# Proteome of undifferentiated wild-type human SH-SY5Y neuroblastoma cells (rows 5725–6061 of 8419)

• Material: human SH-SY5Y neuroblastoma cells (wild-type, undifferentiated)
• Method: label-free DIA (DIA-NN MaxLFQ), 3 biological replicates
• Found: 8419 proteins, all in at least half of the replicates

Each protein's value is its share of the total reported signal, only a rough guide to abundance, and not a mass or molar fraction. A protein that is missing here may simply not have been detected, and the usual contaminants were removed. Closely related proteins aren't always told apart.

| Rank | Gene | Description | Share (ppm) | Detected in |
| --- | --- | --- | --- | --- |
| 5725 | SEZ6L2 | Seizure 6-like protein 2 | 11 | 3/3 |
| 5726 | ING1 | Inhibitor of growth protein 1 | 11 | 3/3 |
| 5727 | PRKCE | Protein kinase C epsilon type | 11 | 3/3 |
| 5728 | SAMD4A | Protein Smaug homolog 1 | 11 | 3/3 |
| 5729 | ACTR1B | Beta-centractin | 11 | 3/3 |
| 5730 | PDCD2L | Programmed cell death protein 2-like | 11 | 3/3 |
| 5731 | CHKA | Choline kinase alpha | 11 | 3/3 |
| 5732 | R3HDM2 | R3H domain-containing protein 2 | 11 | 3/3 |
| 5733 | C3orf38 | Uncharacterized protein C3orf38 | 11 | 3/3 |
| 5734 | ANAPC10 | Anaphase-promoting complex subunit 10 | 11 | 3/3 |
| 5735 | NAXD | ATP-dependent (S)-NAD(P)H-hydrate dehydratase | 11 | 3/3 |
| 5736 | PTPRF | Receptor-type tyrosine-protein phosphatase F | 11 | 3/3 |
| 5737 | GPSM2 | G-protein-signaling modulator 2 | 11 | 3/3 |
| 5738 | FMNL2 | Formin-like protein 2 | 11 | 3/3 |
| 5739 | BTBD10 | BTB/POZ domain-containing protein 10 | 11 | 3/3 |
| 5740 | EPB41L1 | Band 4.1-like protein 1 | 11 | 3/3 |
| 5741 | TDG | G/T mismatch-specific thymine DNA glycosylase | 11 | 3/3 |
| 5742 | B4GALT7 | Beta-1,4-galactosyltransferase 7 | 11 | 3/3 |
| 5743 | PRSS12 | Neurotrypsin | 11 | 3/3 |
| 5744 | TSEN54 | tRNA-splicing endonuclease subunit Sen54 | 11 | 3/3 |
| 5745 | MTERF3 | Transcription termination factor 3, mitochondrial | 11 | 3/3 |
| 5746 | FPGT | Fucose-1-phosphate guanylyltransferase | 11 | 3/3 |
| 5747 | CAMKK2 | Calcium/calmodulin-dependent protein kinase kinase 2 | 11 | 3/3 |
| 5748 | OBSCN | Obscurin | 11 | 3/3 |
| 5749 | WARS2 | Tryptophan--tRNA ligase, mitochondrial | 11 | 3/3 |
| 5750 | PKP4 | Plakophilin-4 | 11 | 3/3 |
| 5751 | RNF220 | E3 ubiquitin-protein ligase RNF220 | 11 | 3/3 |
| 5752 | AK5 | Adenylate kinase isoenzyme 5 | 11 | 3/3 |
| 5753 | SUOX | Sulfite oxidase, mitochondrial | 11 | 3/3 |
| 5754 | LZTR1 | Leucine-zipper-like transcriptional regulator 1 | 11 | 3/3 |
| 5755 | PBX2 | Pre-B-cell leukemia transcription factor 2 | 11 | 3/3 |
| 5756 | IQSEC1 | IQ motif and SEC7 domain-containing protein 1 | 11 | 3/3 |
| 5757 | UBAC1 | Ubiquitin-associated domain-containing protein 1 | 11 | 3/3 |
| 5758 | CMC2 | COX assembly mitochondrial protein 2 homolog | 11 | 3/3 |
| 5759 | TLE3 | Transducin-like enhancer protein 3 | 11 | 3/3 |
| 5760 | ALG9 | Alpha-1,2-mannosyltransferase ALG9 | 11 | 3/3 |
| 5761 | MAP3K4 | Mitogen-activated protein kinase kinase kinase 4 | 11 | 3/3 |
| 5762 | SESTD1 | SEC14 domain and spectrin repeat-containing protein 1 | 11 | 3/3 |
| 5763 | NDRG4 | Protein NDRG4 | 11 | 3/3 |
| 5764 | MATN2 | Matrilin-2 | 11 | 3/3 |
| 5765 | MAMLD1 | Mastermind-like domain-containing protein 1 | 11 | 3/3 |
| 5766 | MMAA | Methylmalonic aciduria type A protein, mitochondrial | 11 | 3/3 |
| 5767 | LPIN1 | Phosphatidate phosphatase LPIN1 | 11 | 3/3 |
| 5768 | UBE2J2 | Ubiquitin-conjugating enzyme E2 J2 | 11 | 3/3 |
| 5769 | C1orf174 | UPF0688 protein C1orf174 | 11 | 3/3 |
| 5770 | MASTL | Serine/threonine-protein kinase greatwall | 11 | 3/3 |
| 5771 | TMEM131 | Transmembrane protein 131 | 11 | 3/3 |
| 5772 | CEP192 | Centrosomal protein of 192 kDa | 11 | 3/3 |
| 5773 | CACTIN | Splicing factor Cactin | 11 | 3/3 |
| 5774 | CORO2A | Coronin-2A | 11 | 3/3 |
| 5775 | STIM2 | Stromal interaction molecule 2 | 11 | 3/3 |
| 5776 | WDR54 | WD repeat-containing protein 54 | 11 | 3/3 |
| 5777 | ALG12 | Dol-P-Man:Man(7)GlcNAc(2)-PP-Dol alpha-1,6-mannosyltransferase | 11 | 3/3 |
| 5778 | ATP11A | Phospholipid-transporting ATPase IH | 11 | 3/3 |
| 5779 | NRK | Nik-related protein kinase | 11 | 3/3 |
| 5780 | CCP110 | Centriolar coiled-coil protein of 110 kDa | 11 | 3/3 |
| 5781 | ICA1 | Islet cell autoantigen 1 | 11 | 3/3 |
| 5782 | MAGEA6 | Melanoma-associated antigen 6 | 11 | 3/3 |
| 5783 | PDCD5 | Programmed cell death protein 5 | 11 | 3/3 |
| 5784 | FBXO17 | F-box only protein 17 | 11 | 3/3 |
| 5785 | MINK1 | Misshapen-like kinase 1 | 11 | 3/3 |
| 5786 | IFRD2 | Interferon-related developmental regulator 2 | 11 | 3/3 |
| 5787 | NOL12 | Nucleolar protein 12 | 11 | 3/3 |
| 5788 | TEDC1 | Tubulin epsilon and delta complex protein 1 | 11 | 3/3 |
| 5789 | DNAJC6 | Auxilin | 11 | 3/3 |
| 5790 | TAGLN3 | Transgelin-3 | 11 | 3/3 |
| 5791 | KCTD18 | BTB/POZ domain-containing protein KCTD18 | 11 | 3/3 |
| 5792 | BAD | Bcl2-associated agonist of cell death | 11 | 3/3 |
| 5793 | TRAPPC14 | Trafficking protein particle complex subunit 14 | 11 | 3/3 |
| 5794 | TRMT61B | tRNA (adenine(58)-N(1))-methyltransferase, mitochondrial | 11 | 3/3 |
| 5795 | SP3 | Transcription factor Sp3 | 11 | 3/3 |
| 5796 | PLEKHO2 | Pleckstrin homology domain-containing family O member 2 | 11 | 3/3 |
| 5797 | CRMP1 | Dihydropyrimidinase-related protein 1 | 11 | 3/3 |
| 5798 | BTN2A1 | Butyrophilin subfamily 2 member A1 | 11 | 3/3 |
| 5799 | FPGS | Folylpolyglutamate synthase, mitochondrial | 11 | 3/3 |
| 5800 | RAB3IL1 | Guanine nucleotide exchange factor for Rab-3A | 11 | 3/3 |
| 5801 | PEX5 | Peroxisomal targeting signal 1 receptor | 11 | 3/3 |
| 5802 | RND3 | Rho-related GTP-binding protein RhoE | 11 | 3/3 |
| 5803 | PRR15 | Proline-rich protein 15 | 11 | 3/3 |
| 5804 | ZNF318 | Zinc finger protein 318 | 11 | 3/3 |
| 5805 | TBX2 | T-box transcription factor TBX2 | 11 | 3/3 |
| 5806 | IRS1 | Insulin receptor substrate 1 | 11 | 3/3 |
| 5807 | PFDN1 | Prefoldin subunit 1 | 11 | 3/3 |
| 5808 | TRAM2 | Translocating chain-associated membrane protein 2 | 11 | 3/3 |
| 5809 | BLOC1S5 | Biogenesis of lysosome-related organelles complex 1 subunit 5 | 11 | 3/3 |
| 5810 | CDK17 | Cyclin-dependent kinase 17 | 11 | 3/3 |
| 5811 | DNTTIP1 | Deoxynucleotidyltransferase terminal-interacting protein 1 | 11 | 3/3 |
| 5812 | RGS12 | Regulator of G-protein signaling 12 | 11 | 3/3 |
| 5813 | BMI1 | Polycomb complex protein BMI-1 | 11 | 3/3 |
| 5814 | AMOTL2 | Angiomotin-like protein 2 | 11 | 3/3 |
| 5815 | COQ5 | 2-methoxy-6-polyprenyl-1,4-benzoquinol methylase, mitochondrial | 11 | 3/3 |
| 5816 | BUB1 | Mitotic checkpoint serine/threonine-protein kinase BUB1 | 11 | 3/3 |
| 5817 | TFE3 | Transcription factor E3 | 11 | 3/3 |
| 5818 | POGK | Pogo transposable element with KRAB domain | 11 | 3/3 |
| 5819 | DVL3 | Segment polarity protein dishevelled homolog DVL-3 | 11 | 3/3 |
| 5820 | RAB11FIP5 | Rab11 family-interacting protein 5 | 11 | 3/3 |
| 5821 | CTDSPL2 | CTD small phosphatase-like protein 2 | 11 | 3/3 |
| 5822 | WDR83 | WD repeat domain-containing protein 83 | 11 | 3/3 |
| 5823 | BCL2 | Apoptosis regulator Bcl-2 | 11 | 3/3 |
| 5824 | BCAS2 | Pre-mRNA-splicing factor SPF27 | 11 | 3/3 |
| 5825 | COL2A1 | Collagen alpha-1(II) chain | 10 | 3/3 |
| 5826 | UTP23 | rRNA-processing protein UTP23 homolog | 10 | 3/3 |
| 5827 | RPS6KA5 | Ribosomal protein S6 kinase alpha-5 | 10 | 3/3 |
| 5828 | TUSC1 | Tumor suppressor candidate gene 1 protein | 10 | 3/3 |
| 5829 | STX17 | Syntaxin-17 | 10 | 3/3 |
| 5830 | SOCS6 | Suppressor of cytokine signaling 6 | 10 | 3/3 |
| 5831 | TECPR2 | Tectonin beta-propeller repeat-containing protein 2 | 10 | 3/3 |
| 5832 | CCNC | Cyclin-C | 10 | 3/3 |
| 5833 | AP4S1 | AP-4 complex subunit sigma-1 | 10 | 3/3 |
| 5834 | COMMD6 | COMM domain-containing protein 6 | 10 | 3/3 |
| 5835 | LRRC42 | Leucine-rich repeat-containing protein 42 | 10 | 3/3 |
| 5836 | RPP21 | Ribonuclease P protein subunit p21 | 10 | 3/3 |
| 5837 | KIF18B | Kinesin-like protein KIF18B | 10 | 3/3 |
| 5838 | DYNC2LI1 | Cytoplasmic dynein 2 light intermediate chain 1 | 10 | 3/3 |
| 5839 | ELMO1 | Engulfment and cell motility protein 1 | 10 | 3/3 |
| 5840 | MIF4GD | MIF4G domain-containing protein | 10 | 3/3 |
| 5841 | PRPF39 | Pre-mRNA-processing factor 39 | 10 | 3/3 |
| 5842 | KHNYN | Protein KHNYN | 10 | 3/3 |
| 5843 | SNX33 | Sorting nexin-33 | 10 | 3/3 |
| 5844 | TES | Testin | 10 | 3/3 |
| 5845 | MTFR1L | Mitochondrial fission regulator 1-like | 10 | 3/3 |
| 5846 | RTKN | Rhotekin | 10 | 3/3 |
| 5847 | ELAPOR2 | Endosome/lysosome-associated apoptosis and autophagy regulator family member 2 | 10 | 3/3 |
| 5848 | KPNA5 | Importin subunit alpha-6 | 10 | 3/3 |
| 5849 | METTL18 | Histidine protein methyltransferase 1 homolog | 10 | 3/3 |
| 5850 | LRP12 | Low-density lipoprotein receptor-related protein 12 | 10 | 3/3 |
| 5851 | PHC3 | Polyhomeotic-like protein 3 | 10 | 3/3 |
| 5852 | LAYN | Layilin | 10 | 3/3 |
| 5853 | FIRRM | FIGNL1-interacting regulator of recombination and mitosis | 10 | 3/3 |
| 5854 | PGAP1 | GPI inositol-deacylase | 10 | 3/3 |
| 5855 | TAF5L | TAF5-like RNA polymerase II p300/CBP-associated factor-associated factor 65 kDa subunit 5L | 10 | 3/3 |
| 5856 | CWF19L2 | CWF19-like protein 2 | 10 | 3/3 |
| 5857 | TMEM63B | Mechanosensitive cation channel TMEM63B | 10 | 3/3 |
| 5858 | CALCOCO1 | Calcium-binding and coiled-coil domain-containing protein 1 | 10 | 3/3 |
| 5859 | PSRC1 | Proline/serine-rich coiled-coil protein 1 | 10 | 3/3 |
| 5860 | TTC13 | Tetratricopeptide repeat protein 13 | 10 | 3/3 |
| 5861 | BAP1 | Ubiquitin carboxyl-terminal hydrolase BAP1 | 10 | 3/3 |
| 5862 | DIAPH2 | Protein diaphanous homolog 2 | 10 | 3/3 |
| 5863 | CCDC88A | Girdin | 10 | 3/3 |
| 5864 | MND1 | Meiotic nuclear division protein 1 homolog | 10 | 3/3 |
| 5865 | CASC3 | Protein CASC3 | 10 | 3/3 |
| 5866 | SOWAHC | Ankyrin repeat domain-containing protein SOWAHC | 10 | 3/3 |
| 5867 | TMEM38B | Trimeric intracellular cation channel type B | 10 | 3/3 |
| 5868 | GMIP | GEM-interacting protein | 10 | 3/3 |
| 5869 | PHF8 | Histone lysine demethylase PHF8 | 10 | 3/3 |
| 5870 | TDRD3 | Tudor domain-containing protein 3 | 10 | 3/3 |
| 5871 | NMI | N-myc-interactor | 10 | 3/3 |
| 5872 | PLEKHO1 | Pleckstrin homology domain-containing family O member 1 | 10 | 3/3 |
| 5873 | SETX | Probable helicase senataxin | 10 | 3/3 |
| 5874 | DCAF11 | DDB1- and CUL4-associated factor 11 | 10 | 3/3 |
| 5875 | SLC39A10 | Zinc transporter ZIP10 | 10 | 3/3 |
| 5876 | ZDHHC17 | Palmitoyltransferase ZDHHC17 | 10 | 3/3 |
| 5877 | YOD1 | Ubiquitin thioesterase OTU1 | 10 | 3/3 |
| 5878 | FAM117B | Protein FAM117B | 10 | 3/3 |
| 5879 | KDM1B | Lysine-specific histone demethylase 2 | 10 | 3/3 |
| 5880 | USF2 | Upstream stimulatory factor 2 | 10 | 3/3 |
| 5881 | ZNF22 | Zinc finger protein 22 | 10 | 3/3 |
| 5882 | RAD54B | DNA repair and recombination protein RAD54B | 10 | 3/3 |
| 5883 | TNFAIP8L1 | Tumor necrosis factor alpha-induced protein 8-like protein 1 | 10 | 3/3 |
| 5884 | TCP11L1 | T-complex protein 11-like protein 1 | 10 | 3/3 |
| 5885 | DYNC2I2 | Cytoplasmic dynein 2 intermediate chain 2 | 10 | 3/3 |
| 5886 | BLTP1 | Bridge-like lipid transfer protein family member 1 | 10 | 3/3 |
| 5887 | TPST1 | Protein-tyrosine sulfotransferase 1 | 10 | 3/3 |
| 5888 | TEFM | Transcription elongation factor, mitochondrial | 10 | 3/3 |
| 5889 | RUNX1 | Runt-related transcription factor 1 | 10 | 3/3 |
| 5890 | REEP2 | Receptor expression-enhancing protein 2 | 10 | 3/3 |
| 5891 | DCUN1D3 | DCN1-like protein 3 | 10 | 3/3 |
| 5892 | DZIP3 | E3 ubiquitin-protein ligase DZIP3 | 10 | 3/3 |
| 5893 | PCMTD1 | Protein-L-isoaspartate O-methyltransferase domain-containing protein 1 | 10 | 3/3 |
| 5894 | MINDY3 | Ubiquitin carboxyl-terminal hydrolase MINDY-3 | 10 | 3/3 |
| 5895 | RPS6KC1 | Ribosomal protein S6 kinase delta-1 | 10 | 3/3 |
| 5896 | ASXL2 | Putative Polycomb group protein ASXL2 | 10 | 3/3 |
| 5897 | CAND2 | Cullin-associated NEDD8-dissociated protein 2 | 10 | 3/3 |
| 5898 | NCS1 | Neuronal calcium sensor 1 | 10 | 3/3 |
| 5899 | CENPS | Centromere protein S | 10 | 3/3 |
| 5900 | ATR | Serine/threonine-protein kinase ATR | 10 | 3/3 |
| 5901 | UBE2G2 | Ubiquitin-conjugating enzyme E2 G2 | 10 | 3/3 |
| 5902 | KIAA1191 | Putative monooxygenase p33MONOX | 10 | 3/3 |
| 5903 | VPS8 | Vacuolar protein sorting-associated protein 8 homolog | 10 | 3/3 |
| 5904 | INO80E | INO80 complex subunit E | 10 | 3/3 |
| 5905 | CRTC2 | CREB-regulated transcription coactivator 2 | 10 | 3/3 |
| 5906 | TUBGCP5 | Gamma-tubulin complex component 5 | 10 | 3/3 |
| 5907 | ADAT3 | Probable inactive tRNA-specific adenosine deaminase-like protein 3 | 10 | 3/3 |
| 5908 | PHAF1 | Phagosome assembly factor 1 | 10 | 3/3 |
| 5909 | SLC26A11 | Sodium-independent sulfate anion transporter | 10 | 3/3 |
| 5910 | GRK6 | G protein-coupled receptor kinase 6 | 10 | 3/3 |
| 5911 | FAM193A | Protein FAM193A | 10 | 3/3 |
| 5912 | MLLT1 | Protein ENL | 10 | 3/3 |
| 5913 | ZNF646 | Zinc finger protein 646 | 10 | 3/3 |
| 5914 | JPH2 | Junctophilin-2 | 10 | 3/3 |
| 5915 | IFT172 | Intraflagellar transport protein 172 homolog | 10 | 3/3 |
| 5916 | SLC39A11 | Zinc transporter ZIP11 | 10 | 3/3 |
| 5917 | PRELID1 | PRELI domain-containing protein 1, mitochondrial | 10 | 3/3 |
| 5918 | RAD51C | DNA repair protein RAD51 homolog 3 | 10 | 3/3 |
| 5919 | SMARCAL1 | SWI/SNF-related matrix-associated actin-dependent regulator of chromatin subfamily A-like protein 1 | 10 | 3/3 |
| 5920 | UBR3 | E3 ubiquitin-protein ligase UBR3 | 10 | 3/3 |
| 5921 | ABCA3 | Phospholipid-transporting ATPase ABCA3 | 10 | 3/3 |
| 5922 | GSE1 | Genetic suppressor element 1 | 10 | 3/3 |
| 5923 | MYORG | Myogenesis-regulating glycosidase | 10 | 3/3 |
| 5924 | TEP1 | Telomerase protein component 1 | 10 | 3/3 |
| 5925 | FHIP1B | FHF complex subunit HOOK-interacting protein 1B | 10 | 3/3 |
| 5926 | CEP170B | Centrosomal protein of 170 kDa protein B | 10 | 3/3 |
| 5927 | TRAPPC10 | Trafficking protein particle complex subunit 10 | 10 | 3/3 |
| 5928 | ELL | RNA polymerase II elongation factor ELL | 10 | 3/3 |
| 5929 | RPGRIP1L | Protein fantom | 10 | 3/3 |
| 5930 | USP25 | Ubiquitin carboxyl-terminal hydrolase 25 | 10 | 3/3 |
| 5931 | TYW5 | tRNA wybutosine-synthesizing protein 5 | 10 | 3/3 |
| 5932 | C2orf76 | UPF0538 protein C2orf76 | 10 | 3/3 |
| 5933 | BBS2 | BBSome complex member BBS2 | 10 | 3/3 |
| 5934 | HINT3 | Adenosine 5'-monophosphoramidase HINT3 | 10 | 3/3 |
| 5935 | MAGI1 | Membrane-associated guanylate kinase, WW and PDZ domain-containing protein 1 | 10 | 3/3 |
| 5936 | IGFBP2 | Insulin-like growth factor-binding protein 2 | 10 | 3/3 |
| 5937 | MAP4K2 | Mitogen-activated protein kinase kinase kinase kinase 2 | 10 | 3/3 |
| 5938 | COQ10B | Coenzyme Q-binding protein COQ10 homolog B, mitochondrial | 10 | 3/3 |
| 5939 | TBCEL | Tubulin-specific chaperone cofactor E-like protein | 10 | 3/3 |
| 5940 | APOE | Apolipoprotein E | 10 | 3/3 |
| 5941 | PRKAG2 | 5'-AMP-activated protein kinase subunit gamma-2 | 10 | 3/3 |
| 5942 | SLFN5 | Schlafen family member 5 | 10 | 3/3 |
| 5943 | SLC25A44 | Solute carrier family 25 member 44 | 10 | 3/3 |
| 5944 | CEMIP | Cell migration-inducing and hyaluronan-binding protein | 10 | 3/3 |
| 5945 | ZNF3 | Zinc finger protein 3 | 10 | 3/3 |
| 5946 | FIG4 | Polyphosphoinositide phosphatase | 10 | 3/3 |
| 5947 | AURKA | Aurora kinase A | 10 | 3/3 |
| 5948 | ICA1L | Islet cell autoantigen 1-like protein | 10 | 3/3 |
| 5949 | GALT | Galactose-1-phosphate uridylyltransferase | 9.9 | 3/3 |
| 5950 | DOCK6 | Dedicator of cytokinesis protein 6 | 9.9 | 3/3 |
| 5951 | ZNF668 | Zinc finger protein 668 | 9.9 | 3/3 |
| 5952 | ACADS | Short-chain specific acyl-CoA dehydrogenase, mitochondrial | 9.9 | 3/3 |
| 5953 | RTL1 | Retrotransposon-like protein 1 | 9.9 | 3/3 |
| 5954 | TWNK | Twinkle mtDNA helicase | 9.9 | 3/3 |
| 5955 | TRIM9 | E3 ubiquitin-protein ligase TRIM9 | 9.9 | 3/3 |
| 5956 | PSMC3IP | Homologous-pairing protein 2 homolog | 9.9 | 3/3 |
| 5957 | ARNT | Aryl hydrocarbon receptor nuclear translocator | 9.9 | 3/3 |
| 5958 | SNX29 | Sorting nexin-29 | 9.9 | 3/3 |
| 5959 | COBLL1 | Cordon-bleu protein-like 1 | 9.9 | 3/3 |
| 5960 | S100A16 | Protein S100-A16 | 9.9 | 3/3 |
| 5961 | TRPM6 | Transient receptor potential cation channel subfamily M member 6 | 9.9 | 2/3 |
| 5962 | USP40 | Ubiquitin carboxyl-terminal hydrolase 40 | 9.9 | 3/3 |
| 5963 | SCYL3 | Protein-associating with the carboxyl-terminal domain of ezrin | 9.9 | 3/3 |
| 5964 | WWC3 | Protein WWC3 | 9.9 | 3/3 |
| 5965 | ZNF513 | Zinc finger protein 513 | 9.9 | 3/3 |
| 5966 | TOX2 | TOX high mobility group box family member 2 | 9.9 | 3/3 |
| 5967 | ATG14 | Beclin 1-associated autophagy-related key regulator | 9.8 | 3/3 |
| 5968 | GTPBP3 | 5-taurinomethyluridine-[tRNA] synthase subunit GTPB3, mitochondrial | 9.8 | 3/3 |
| 5969 | PRKCD | Protein kinase C delta type | 9.8 | 3/3 |
| 5970 | TMTC2 | Protein O-mannosyl-transferase TMTC2 | 9.8 | 3/3 |
| 5971 | MED13 | Mediator of RNA polymerase II transcription subunit 13 | 9.8 | 3/3 |
| 5972 | RWDD2B | RWD domain-containing protein 2B | 9.8 | 3/3 |
| 5973 | SEMA5A | Semaphorin-5A | 9.8 | 3/3 |
| 5974 | XYLB | Xylulose kinase | 9.8 | 3/3 |
| 5975 | RIPK2 | Receptor-interacting serine/threonine-protein kinase 2 | 9.8 | 3/3 |
| 5976 | IGFBP4 | Insulin-like growth factor-binding protein 4 | 9.8 | 3/3 |
| 5977 | RAB39A | Ras-related protein Rab-39A | 9.8 | 3/3 |
| 5978 | ZNF217 | Zinc finger protein 217 | 9.8 | 3/3 |
| 5979 | CDK5RAP1 | Mitochondrial tRNA methylthiotransferase CDK5RAP1 | 9.8 | 3/3 |
| 5980 | VGLL4 | Transcription cofactor vestigial-like protein 4 | 9.8 | 3/3 |
| 5981 | TTF1 | Transcription termination factor 1 | 9.8 | 3/3 |
| 5982 | PGS1 | CDP-diacylglycerol--glycerol-3-phosphate 3-phosphatidyltransferase, mitochondrial | 9.7 | 3/3 |
| 5983 | SFT2D2 | Vesicle transport protein SFT2B | 9.7 | 3/3 |
| 5984 | ZNHIT3 | Zinc finger HIT domain-containing protein 3 | 9.7 | 3/3 |
| 5985 | CAMK1 | Calcium/calmodulin-dependent protein kinase type 1 | 9.7 | 3/3 |
| 5986 | LETMD1 | LETM1 domain-containing protein 1 | 9.7 | 3/3 |
| 5987 | CYP7B1 | Cytochrome P450 7B1 | 9.7 | 3/3 |
| 5988 | DTX2 | Probable E3 ubiquitin-protein ligase DTX2 | 9.7 | 3/3 |
| 5989 | SMYD4 | Protein-lysine N-methyltransferase SMYD4 | 9.7 | 3/3 |
| 5990 | ITM2B | Integral membrane protein 2B | 9.7 | 3/3 |
| 5991 | NDUFB8 | NADH dehydrogenase [ubiquinone] 1 beta subcomplex subunit 8, mitochondrial | 9.7 | 3/3 |
| 5992 | MLKL | Mixed lineage kinase domain-like protein | 9.7 | 3/3 |
| 5993 | GRPEL2 | GrpE protein homolog 2, mitochondrial | 9.7 | 3/3 |
| 5994 | ZNF362 | Zinc finger protein 362 | 9.7 | 3/3 |
| 5995 | PI4KA | Phosphatidylinositol 4-kinase alpha | 9.7 | 3/3 |
| 5996 | POPDC1 | Popeye domain-containing protein 1 | 9.7 | 3/3 |
| 5997 | KDM5A | Lysine-specific demethylase 5A | 9.7 | 3/3 |
| 5998 | MEX3B | RNA-binding protein MEX3B | 9.7 | 3/3 |
| 5999 | ANK1 | Ankyrin-1 | 9.7 | 3/3 |
| 6000 | ARID4B | AT-rich interactive domain-containing protein 4B | 9.7 | 3/3 |
| 6001 | SPG11 | Spatacsin | 9.7 | 3/3 |
| 6002 | NFKBIA | NF-kappa-B inhibitor alpha | 9.7 | 3/3 |
| 6003 | ALKBH6 | Probable RNA/DNA demethylase ALKBH6 | 9.7 | 3/3 |
| 6004 | TPST2 | Protein-tyrosine sulfotransferase 2 | 9.6 | 3/3 |
| 6005 | LMBRD2 | G-protein coupled receptor-associated protein LMBRD2 | 9.6 | 3/3 |
| 6006 | MGRN1 | E3 ubiquitin-protein ligase MGRN1 | 9.6 | 3/3 |
| 6007 | ALDOC | Fructose-bisphosphate aldolase C | 9.6 | 3/3 |
| 6008 | MLST8 | Target of rapamycin complex subunit LST8 | 9.6 | 3/3 |
| 6009 | MAN2B2 | Epididymis-specific alpha-mannosidase | 9.6 | 3/3 |
| 6010 | POLI | DNA polymerase iota | 9.6 | 3/3 |
| 6011 | SLC23A2 | Solute carrier family 23 member 2 | 9.6 | 3/3 |
| 6012 | FAM83D | Protein FAM83D | 9.6 | 3/3 |
| 6013 | NGRN | Neugrin | 9.6 | 3/3 |
| 6014 | CENPU | Centromere protein U | 9.6 | 3/3 |
| 6015 | CYTH1 | Cytohesin-1 | 9.6 | 3/3 |
| 6016 | POM121 | Nuclear envelope pore membrane protein POM 121 | 9.6 | 3/3 |
| 6017 | C2CD2L | Phospholipid transfer protein C2CD2L | 9.6 | 3/3 |
| 6018 | SIN3B | Paired amphipathic helix protein Sin3b | 9.6 | 3/3 |
| 6019 | ARL14EP | ARL14 effector protein | 9.6 | 3/3 |
| 6020 | NCOA1 | Nuclear receptor coactivator 1 | 9.6 | 3/3 |
| 6021 | ATP7A | Copper-transporting ATPase 1 | 9.6 | 3/3 |
| 6022 | HEG1 | Protein HEG homolog 1 | 9.6 | 3/3 |
| 6023 | ANKRD13D | Ankyrin repeat domain-containing protein 13D | 9.6 | 3/3 |
| 6024 | TNFRSF12A | Tumor necrosis factor receptor superfamily member 12A | 9.6 | 3/3 |
| 6025 | RIC8B | Chaperone Ric-8B | 9.6 | 3/3 |
| 6026 | TADA2B | Transcriptional adapter 2-beta | 9.6 | 3/3 |
| 6027 | SIRT5 | NAD-dependent protein deacylase sirtuin-5, mitochondrial | 9.6 | 3/3 |
| 6028 | MON1A | Vacuolar fusion protein MON1 homolog A | 9.6 | 3/3 |
| 6029 | TP53I11 | Tumor protein p53-inducible protein 11 | 9.6 | 3/3 |
| 6030 | ARHGAP26 | Rho GTPase-activating protein 26 | 9.5 | 3/3 |
| 6031 | ESCO1 | N-acetyltransferase ESCO1 | 9.5 | 3/3 |
| 6032 | MAGEB2 | Melanoma-associated antigen B2 | 9.5 | 3/3 |
| 6033 | BMP1 | Bone morphogenetic protein 1 | 9.5 | 3/3 |
| 6034 | ROGDI | Protein rogdi homolog | 9.5 | 3/3 |
| 6035 | SLC2A10 | Solute carrier family 2, facilitated glucose transporter member 10 | 9.5 | 3/3 |
| 6036 | FUT11 | GDP-fucose protein O-fucosyltransferase 4 | 9.5 | 3/3 |
| 6037 | KHDC4 | KH homology domain-containing protein 4 | 9.5 | 3/3 |
| 6038 | SEMA3C | Semaphorin-3C | 9.5 | 3/3 |
| 6039 | FER | Tyrosine-protein kinase Fer | 9.5 | 3/3 |
| 6040 | PLEKHJ1 | Pleckstrin homology domain-containing family J member 1 | 9.5 | 3/3 |
| 6041 | WDR76 | WD repeat-containing protein 76 | 9.5 | 3/3 |
| 6042 | IFIT1 | Antiviral innate immune response effector IFIT1 | 9.5 | 3/3 |
| 6043 | TRAF5 | TNF receptor-associated factor 5 | 9.5 | 3/3 |
| 6044 | NFX1 | Transcriptional repressor NF-X1 | 9.5 | 3/3 |
| 6045 | CACUL1 | CDK2-associated and cullin domain-containing protein 1 | 9.5 | 3/3 |
| 6046 | RAPGEF1 | Rap guanine nucleotide exchange factor 1 | 9.5 | 3/3 |
| 6047 | MCUB | Calcium uniporter regulatory subunit MCUb, mitochondrial | 9.5 | 3/3 |
| 6048 | MED19 | Mediator of RNA polymerase II transcription subunit 19 | 9.5 | 3/3 |
| 6049 | PLPP2 | Phospholipid phosphatase 2 | 9.5 | 3/3 |
| 6050 | TMEM9B | Transmembrane protein 9B | 9.5 | 3/3 |
| 6051 | TTC19 | Tetratricopeptide repeat protein 19, mitochondrial | 9.5 | 3/3 |
| 6052 | WDR24 | GATOR2 complex protein WDR24 | 9.5 | 3/3 |
| 6053 | PARP9 | Protein mono-ADP-ribosyltransferase PARP9 | 9.5 | 3/3 |
| 6054 | FRA10AC1 | Protein FRA10AC1 | 9.5 | 3/3 |
| 6055 | TADA3 | Transcriptional adapter 3 | 9.5 | 3/3 |
| 6056 | CCDC85C | Coiled-coil domain-containing protein 85C | 9.5 | 3/3 |
| 6057 | TWSG1 | Twisted gastrulation protein homolog 1 | 9.4 | 3/3 |
| 6058 | RNF13 | E3 ubiquitin-protein ligase RNF13 | 9.4 | 3/3 |
| 6059 | PLXNA3 | Plexin-A3 | 9.4 | 3/3 |
| 6060 | SUPT7L | STAGA complex 65 subunit gamma | 9.4 | 3/3 |
| 6061 | FBLL1 | RNA 2'-O-methyltransferase FBLL1 | 9.4 | 3/3 |